Xenopus laevis DNA polymerase delta subunit 2 (pold2)

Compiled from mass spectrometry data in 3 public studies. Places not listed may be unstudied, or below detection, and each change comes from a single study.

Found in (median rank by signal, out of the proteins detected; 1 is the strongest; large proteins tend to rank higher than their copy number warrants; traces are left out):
- oocytes: #1100 of 5100 (1 study)

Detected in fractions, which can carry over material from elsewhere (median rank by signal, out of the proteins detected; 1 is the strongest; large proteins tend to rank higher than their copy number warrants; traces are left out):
- egg extract, chromatin: #120 of 500 (1 study)

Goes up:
- UV-C irradiated DNA vs untreated DNA [sperm chromatin re-isolated from Xenopus laevis egg extract]: 37× (n=4)
- UV-C (2000 J/m2) treated vs untreated sperm chromatin, both in mock-depleted extract [chromatin-bound proteins from sperm chromatin incubated in Xenopus laevis egg extract]: 4.8× (n=4)

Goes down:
- Rev1 depletion vs mock depletion, on UV-C treated sperm chromatin [chromatin-bound proteins from sperm chromatin incubated in Xenopus laevis egg extract]: 1.9× (n=4)

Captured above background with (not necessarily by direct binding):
- SCAI-N antibody pull-down vs control IgG [antibody pull-downs from Xenopus laevis egg extract]: 3.6× (n=4)
- SCAI-C antibody pull-down vs control IgG [antibody pull-downs from Xenopus laevis egg extract]: 7.1× (n=4)